== sthA – Soluble pyridine nucleotide transhydrogenase, Pseudomonas putida [Q88KY8] ==

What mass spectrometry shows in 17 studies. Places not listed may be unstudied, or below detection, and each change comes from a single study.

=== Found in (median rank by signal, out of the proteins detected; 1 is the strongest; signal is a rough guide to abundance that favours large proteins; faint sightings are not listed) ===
* cultured cells: no. 480 of 2000 (16 studies, middle half 420 to 540)

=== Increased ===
* 2-aminoethylphosphonate as sole phosphorus source vs low phosphate [membrane-enriched fraction of cultured Pseudomonas putida BIRD-1 ΔaepXVW mutant cells]: 2.1-fold (n=3)
* gacA deletion vs parent strain [engineered Pseudomonas putida KT2440 strain 2162 cells]: 1.8-fold (n=4)
* acetate vs glucose as carbon source [Pseudomonas putida KT2440 wild-type strain cultures]: 3.4-fold (n=3)
* glucose with acetate vs glucose alone [Pseudomonas putida KT2440 wild-type strain cultures]: 6.4-fold (n=3)
* evolved strain LSM1 vs parental strain JE3692, both in glucose minimal medium [cells of engineered Pseudomonas putida KT2440 strains]: 1.7-fold (n=4)
* evolved strain LSM1 vs parental strain JE3692, both in high sugar mixture medium [cells of engineered Pseudomonas putida KT2440 strains]: 1.6-fold (n=4)
* 48 h vs 8 h in tubes [Pseudomonas putida KT2440 engineered strain 2595]: 1.6-fold (n=3)
* CRISPRi PP_0368+PP_0437 vs control strain [Pseudomonas putida KT2440 CRISPRi strains engineered for isoprenol production]: 1.8-fold (n=3)
* CRISPRi PP_0368+PP_0751+PP_0812 vs control strain [Pseudomonas putida KT2440 CRISPRi strains engineered for isoprenol production]: 1.5-fold (n=3)
* CRISPRi PP_0368+PP_0751+PP_0813 vs control strain [Pseudomonas putida KT2440 CRISPRi strains engineered for isoprenol production]: 1.5-fold (n=3)
* acetate vs glucose as sole carbon source [rhamnolipid-producing Pseudomonas putida JAG1 (KT2440 derivative) cells grown in M9 mineral medium]: 3.5-fold (n=5)
* gacA E197K and fabB L77P double mutant vs parental strain, both grown in 100 mM acetate [genome-reduced Pseudomonas putida KT2440 SEM1.4 cells grown on acetate minimal medium]: 1.6-fold (n=4)